## Saccharomyces cerevisiae PDS5 – Sister chromatid cohesion protein PDS5

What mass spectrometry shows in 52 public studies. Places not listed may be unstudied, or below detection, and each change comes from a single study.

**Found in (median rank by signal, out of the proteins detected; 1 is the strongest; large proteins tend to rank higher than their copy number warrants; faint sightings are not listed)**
meiotic cells: no. 690 of 2600 (1 study)
cultured cells: no. 1500 of 3700 (45 studies, middle half 1200 to 2100)

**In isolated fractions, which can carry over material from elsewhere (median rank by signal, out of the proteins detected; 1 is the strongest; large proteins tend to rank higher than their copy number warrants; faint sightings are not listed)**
cultured cells, chromatin: no. 94 of 4600 (1 study)
cultured cells, nucleus: no. 400 of 3400 (1 study)
cultured cells, crude membranes: no. 1000 of 3500 (1 study)

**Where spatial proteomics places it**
nucleus: yeast cells

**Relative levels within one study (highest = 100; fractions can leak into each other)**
fractions of cultured cells: crude membranes 100, whole 83, ER membranes, Rtn1 immunoisolation 52, carbonate-washed membranes 47

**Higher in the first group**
Zeocin vs untreated, in wild-type cells — chromatin fraction of alpha-factor G1-arrested Saccharomyces cerevisiae cells — 1.8× (n=3)
37 °C for 60 min vs 25 °C, wild type — Saccharomyces cerevisiae cells — 1.9× (n=3)

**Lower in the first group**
ups1Δ vs wild type — Saccharomyces cerevisiae cells grown in synthetic complete glucose medium — 1.5× (n=4)

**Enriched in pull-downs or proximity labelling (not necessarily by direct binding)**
Sgo1-6His-3Flag pull-down vs untagged control — affinity purifications of Sgo1-6His-3Flag from Saccharomyces cerevisiae cells arrested in benomyl vs affinity purifications from Saccharomyces cerevisiae cells arrested in benomyl — quantified only in wild-type Sgo1 (n=3)
Sgo1-FLAG pull-down vs untagged control — anti-FLAG pull-downs of Sgo1-6His-3FLAG from benomyl-arrested Saccharomyces cerevisiae cells vs anti-FLAG pull-downs of untagged Sgo1 from benomyl-arrested Saccharomyces cerevisiae cells — 2.7× (n=5)